Title: Mus musculus Zbtb4, Zinc finger and BTB domain-containing protein 4

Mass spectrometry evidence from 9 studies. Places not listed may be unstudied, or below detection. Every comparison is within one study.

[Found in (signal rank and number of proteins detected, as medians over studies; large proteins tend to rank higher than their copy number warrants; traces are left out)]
* nucleus pulposus [rank 500 of 4300 (1 study)]
* intestinal epithelial cells [rank 1500 of 7300 (1 study)]
* astrocytes [rank 2300 of 6100 (1 study)]
* retina [rank 3200 of 6100 (1 study)]
* hepatoma cells [rank 5700 of 8600 (1 study)]

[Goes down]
* Myc knockout vs control, in splenic follicular B cells from mice, sorted and activated in culture with anti-IgM and IL-4 for 24 h: 2-fold (n=3)
* DSS colitis day 10 vs healthy, in decellularized extracellular matrix of colon from mice: 1.9-fold (n=5)
* IL-4 and IL-33 vs untreated, in cultured primary mouse mast cells: 2-fold (n=4)

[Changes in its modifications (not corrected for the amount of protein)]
* S559 phosphorylation (Q5F293): chronic insulin vs untreated, both insulin-stimulated, in mouse 3T3-L1 adipocytes differentiated in culture: 1.7-fold lower (n=4)